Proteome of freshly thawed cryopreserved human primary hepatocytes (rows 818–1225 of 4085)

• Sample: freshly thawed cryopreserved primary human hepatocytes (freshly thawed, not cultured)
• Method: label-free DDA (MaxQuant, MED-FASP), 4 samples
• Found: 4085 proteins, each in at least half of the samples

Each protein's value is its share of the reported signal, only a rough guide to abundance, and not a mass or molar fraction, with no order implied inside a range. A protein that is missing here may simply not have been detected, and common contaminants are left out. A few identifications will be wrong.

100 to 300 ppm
• ABCA6 [Q8N139]
• ABCC2 [Q92887]
• ACSF2 [Q96CM8]
• ACTR2 [P61160]
• ADI1 [Q9BV57]
• AFG3L2 [Q9Y4W6]
• AIG1 [Q9NVV5]
• AK1 [P00568]
• ALDH16A1 [Q8IZ83]
• ALDOA [P04075]
• AMDHD1 [Q96NU7]
• ANP32A [P39687]
• AP2B1 [P63010]
• AP3B1 [O00203]
• APOC3 [P02656]
• ARF6 [P62330]
• ARPC2 [O15144]
• ASPG [Q86U10]
• ATL3 [Q6DD88]
• ATP5MK [Q96IX5]
• ATP5PF [P18859]
• ATPAF1 [Q5TC12]
• BCAP31 [P51572]
• BCKDK [O14874]
• BCL2L13 [Q9BXK5]
• BID [P55957]
• BSG [P35613]
• CALU [O43852]
• CAPZB [P47756]
• CCDC47 [Q96A33]
• CDC42 [P60953]
• CISD1 [Q9NZ45]
• CLPTM1 [O96005]
• CLU [P10909]
• COQ5 [Q5HYK3]
• COX6B1 [P14854]
• CP [P00450]
• CPOX [P36551]
• CPPED1 [Q9BRF8]
• CSTB [P04080]
• CYP51A1 [Q16850]
• DDX1 [Q92499]
• DDX39B [Q13838]
• DLAT [P10515]
• DPYD [Q12882]
• DSTN [P60981]
• EBP [Q15125]
• ECHDC1 [Q9NTX5]
• EIF2S3/EIF2S3B [P41091]
• EIF3B [P55884]
• EIF3L [Q9Y262]
• EIF4A2 [Q14240]
• EPS8L2 [Q9H6S3]
• ERO1A [Q96HE7]
• FAHD1 [Q6P587]
• FAM120A [Q9NZB2]
• FDX1 [P10109]
• FERMT2 [Q96AC1]
• FGA [P02671]
• FGGY [Q96C11]
• FKBP4 [Q02790]
• GCSH [P23434]
• GFPT1 [Q06210]
• GLB1 [P16278]
• GMPPB [Q9Y5P6]
• GPAM [Q9HCL2]
• GPHN [Q9NQX3]
• GYG2 [O15488]
• H2AX/H2AC1 [P16104]
• 40S ribosomal protein S15a (H3BN98)
• HAL [P42357]
• HAO2 [Q9NYQ3]
• HEBP1 [Q9NRV9]
• HMGCS1 [Q01581]
• HNRNPF [P52597]
• HPGD [P15428]
• HSPA4 [P34932]
• IBA57 [Q5T440]
• IDI1 [Q13907]
• KARS1 [Q15046]
• KMO [O15229]
• KYNU [Q16719]
• LRRC47 [Q8N1G4]
• MAGT1 [Q9H0U3]
• MAT2A [P31153]
• MBL2 [P11226]
• MGLL [Q99685]
• MGST3 [O14880]
• MIF [P14174]
• MPC1 [Q9Y5U8]
• MTAP [Q13126]
• MTHFS [P49914]
• MVK [Q03426]
• MYO18A [Q92614]
• NAT8 [Q9UHE5]
• NCLN [Q969V3]
• NDUFA10 [O95299]
• NHERF1 [O14745]
• NIPSNAP3A [Q9UFN0]
• NIT1 [Q86X76]
• NOMO2/NOMO3 [Q5JPE7]
• NSDHL [Q15738]
• OLA1 [Q9NTK5]
• PCBD1 [P61457]
• PCBP1 [Q15365]
• PDLIM1 [O00151]
• PDXP [Q96GD0]
• PDZK1/PDZK1P1 [Q5T2W1]
• PGAM5 [Q96HS1]
• PGM2 [Q96G03]
• PGM3 [O95394]
• PHKA2 [P46019]
• PHKB [Q93100]
• PMPCA [Q10713]
• PPA1 [Q15181]
• PPL [O60437]
• PPP1CA [P62136]
• PREP [P48147]
• PRKAA1 [Q13131]
• PRKAG1 [P54619]
• PRXL2A [Q9BRX8]
• PSMB4 [P28070]
• PSMB5 [P28074]
• PSMB8 [P28062]
• PSMC2 [P35998]
• PSMC3 [P17980]
• PSMC4 [P43686]
• PSMD1 [Q99460]
• PSMD13 [Q9UNM6]
• PSMD3 [O43242]
• PSMD5 [Q16401]
• PSMD6 [Q15008]
• PTMS [P20962]
• PYGB [P11216]
• RAB11B [Q15907]
• RAB2A [P61019]
• RAP1B/RAP1BL [P61224]
• RBMX [P38159]
• RBP4 [P02753]
• REEP5 [Q00765]
• RER1 [O15258]
• RHOC [P08134]
• RMDN3 [Q96TC7]
• RNF213 [Q63HN8]
• RPL12 [P30050]
• RPL24 [P83731]
• RPL27A [P46776]
• RPL31 [P62899]
• RPL34 [P49207]
• RPL9 [P32969]
• RPS19 [P39019]
• RPS24 [P62847]
• RPS25 [P62851]
• RTN3 [O95197]
• SACM1L [Q9NTJ5]
• SAR1A [Q9NR31]
• SAT2 [Q96F10]
• SCO1 [O75880]
• SCRN2 [Q96FV2]
• SDSL [Q96GA7]
• SEC24C [P53992]
• SEPHS2 [Q99611]
• SERPINC1 [P01008]
• SFN [P31947]
• SFXN5 [Q8TD22]
• SHPK [Q9UHJ6]
• SLC25A22 [Q9H936]
• SNRNP70 [P08621]
• SNTB1 [Q13884]
• SSBP1 [Q04837]
• SSR1 [P43307]
• STEAP3 [Q658P3]
• STOML2 [Q9UJZ1]
• STT3B [Q8TCJ2]
• SUCLA2 [Q9P2R7]
• TAF15 [Q92804]
• THNSL1 [Q8IYQ7]
• TICAM2/TMED7 [Q86XR7]
• TMED2 [Q15363]
• TMED5 [Q9Y3A6]
• TMEM109 [Q9BVC6]
• TMEM97 [Q5BJF2]
• TPM1 [P09493]
• TPMT [P51580]
• TPT1 [P13693]
• TUBB2A [Q13885]
• UBE2L3/UBE2L5 [P68036]
• UBE2N [P61088]
• UFL1 [O94874]
• USP5 [P45974]
• VAPB [O95292]
• VIL1 [P09327]
• VWA8 [A3KMH1]
• YBX1 [P67809]
• YWHAQ [P27348]

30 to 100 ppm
• ACAD9 [Q9H845]
• ACLY [P53396]
• ACOX3 [O15254]
• ACP1 [P24666]
• AGPAT3 [Q9NRZ7]
• AGT [P01019]
• AP2A1 [O95782]
• AP2M1 [Q96CW1]
• APOH [P02749]
• ARF1 [P84077]
• ARL1 [P40616]
• ARPC4 [P59998]
• ARSA [P15289]
• ARSD [P51689]
• ASMTL [O95671]
• ATP5F1D [P30049]
• ATP5F1E [P56381]
• ATP6V1A [P38606]
• BBOX1 [O75936]
• BCO2 [Q9BYV7]
• BDH2 [Q9BUT1]
• BPNT1 [O95861]
• CAPZA1 [P52907]
• CAST [P20810]
• CDK5RAP3 [Q96JB5]
• CHCHD3 [Q9NX63]
• CHCHD4 [Q8N4Q1]
• CISD2 [Q8N5K1]
• CISD3 [P0C7P0]
• CLPP [Q16740]
• CLUH [O75153]
• CMAS [Q8NFW8]
• CNP [P09543]
• COA3 [Q9Y2R0]
• COL6A1 [P12109]
• COQ9 [O75208]
• CORO1C [Q9ULV4]
• CTTN [Q14247]
• CUTA [O60888]
• CYB5B [H3BUX2]
• CYP2C18 [P33260]
• DCTN2 [Q13561]
• DDRGK1 [Q96HY6]
• DDX17 [Q92841]
• DDX5 [P17844]
• DHRS2 [Q13268]
• DIABLO [Q9NR28]
• DNAJA1 [P31689]
• DNAJA3 [Q96EY1]
• DNAJB11 [Q9UBS4]
• DNAJC11 [Q9NVH1]
• DPH5 [Q9H2P9]
• DYNLL2 [Q96FJ2]
• EIF2S1 [P05198]
• EIF3E [P60228]
• EIF3F [O00303]
• EIF3M [Q7L2H7]
• EIF4A3 [P38919]
• EIF4B [P23588]
• EIF4H [Q15056]
• EIF5 [P55010]
• ELAVL1 [Q15717]
• EPB41 [P11171]
• ERAP1 [Q9NZ08]
• EXOC3L4 [Q17RC7]
• FGB [P02675]
• FIS1 [Q9Y3D6]
• FN1 [P02751]
• FN3K [Q9H479]
• G6PC1 [P35575]
• GARS1 [P41250]
• GART [P22102]
• GCAT [O75600]
• GFM1 [Q96RP9]
• GFUS [Q13630]
• GGACT [Q9BVM4]
• GGH [Q92820]
• GK/GK3 [P32189]
• GLRX [P35754]
• GLYATL1 [Q969I3]
• GMPPA [Q96IJ6]
• GRPEL1 [Q9HAV7]
• GSTM3 [P21266]
• HACL1 [Q9UJ83]
• HEBP2 [Q9Y5Z4]
• HEXB [P07686]
• HNRNPAB [Q99729]
• HNRNPDL [O14979]
• HNRNPR [O43390]
• HPX [P02790]
• IGHG1 [P01857]
• ILF2 [Q12905]
• IPO5 [O00410]
• IRGQ [Q8WZA9]
• ITIH1 [P19827]
• JAGN1 [Q8N5M9]
• KHDRBS1 [Q07666]
• KHSRP [Q92945]
• L2HGDH [Q9H9P8]
• LACTB2 [Q53H82]
• LETM1 [O95202]
• LMO7 [Q8WWI1]
• LYPLA1 [O75608]
• LYPLAL1 [Q5VWZ2]
• MACROH2A1 [O75367]
• MAT2B [Q9NZL9]
• MCEE [Q96PE7]
• MIA2 [Q96PC5]
• MMAA [Q8IVH4]
• MOV10 [Q9HCE1]
• MT-ATP6 [P00846]
• MTX1 [Q13505]
• MYO1C [O00159]
• NACA [Q13765]
• NANS [Q9NR45]
• NARS1 [O43776]
• NAXE [Q8NCW5]
• NDUFA5 [Q16718]
• NDUFAB1 [O14561]
• NDUFB9 [Q9Y6M9]
• NDUFV2 [P19404]
• NOP56 [O00567]
• NPC2 [P61916]
• NPEPPS [P55786]
• NSF [P46459]
• NSFL1C [Q9UNZ2]
• NUDT16 [Q96DE0]
• OCIAD1 [Q9NX40]
• OCIAD2 [Q56VL3]
• OPA1 [O60313]
• OSBP [P22059]
• OTUB1 [Q96FW1]
• PACSIN3 [Q9UKS6]
• PALM3 [A6NDB9]
• PARP1 [P09874]
• PCBP2 [Q15366]
• PHKG2 [P15735]
• PHYHD1 [Q5SRE7]
• PLPBP [O94903]
• PMPCB [O75439]
• POFUT1 [Q9H488]
• POLDIP2 [Q9Y2S7]
• PPOX [P50336]
• PPP6R2 [O75170]
• PRKACA [P17612]
• PRPF8 [Q6P2Q9]
• PRPSAP1 [Q14558]
• PSMC1 [P62191]
• PSMD12 [O00232]
• PSMD14 [O00487]
• PURA [Q00577]
• RAB18 [Q9NP72]
• RAB5C [P51148]
• RBBP9 [O75884]
• RBP5 [P82980]
• RPL23 [P62829]
• RPL30 [P62888]
• RPL35 [P42766]
• RPL36 [Q9Y3U8]
• RPL37A [P61513]
• RPS28 [P62857]
• RTCB [Q9Y3I0]
• SAMM50 [Q9Y512]
• SEC11A [P67812]
• SEC13 [P55735]
• SEC61G [P60059]
• SEC63 [Q9UGP8]
• SEPSECS [Q9HD40]
• SERPINA3 [P01011]
• SERPINB1 [P30740]
• SERPING1 [P05155]
• SET/SETSIP [Q01105]
• SF3B1 [O75533]
• SF3B3 [Q15393]
• SFXN2 [Q96NB2]
• SLC25A18 [Q9H1K4]
• SLC27A3 [Q5K4L6]
• SLC38A3 [Q99624]
• SLCO1B3 [Q9NPD5]
• SMC3 [Q9UQE7]
• SNRNP200 [O75643]
• SNRPD3 [P62318]
• SP100 [P23497]
• SPCS2 [Q15005]
• SPCS3 [P61009]
• SRSF3 [P84103]
• SRSF7 [Q16629]
• SSB [P05455]
• SSR4 [P51571]
• ST6GAL1 [P15907]
• STAT1 [P42224]
• STIM1 [Q13586]
• SUB1 [P53999]
• SULT1E1 [P49888]
• TARS2 [Q9BW92]
• TBCA [O75347]
• TBL2 [Q9Y4P3]
• TIMM44 [O43615]
• TJP2 [Q9UDY2]
• TMED9 [Q9BVK6]
• TMEM256 [Q8N2U0]
• TOLLIP [Q9H0E2]
• TTC19 [Q6DKK2]
• TUBA1C [Q9BQE3]
• TUBA4A [P68366]
• UAP1 [Q16222]
• UBE2V1 [Q13404]
• UROD [P06132]
• USP9X [Q93008]
• VAPA [Q9P0L0]
• VKORC1 [Q9BQB6]
• VPS35 [Q96QK1]
• XPO1 [O14980]